# HACD2, Very-long-chain (3R)-3-hydroxyacyl-CoA dehydratase 2, Bos taurus [Q2KIP8]

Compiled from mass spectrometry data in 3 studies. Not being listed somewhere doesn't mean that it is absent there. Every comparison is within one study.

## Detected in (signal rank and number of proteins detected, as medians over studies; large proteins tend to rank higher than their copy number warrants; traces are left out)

- myoblasts	#2400 of 4800 (1 study)
- kidney	#2700 of 5200 (1 study)
- granulosa cells	#2800 of 4100 (1 study)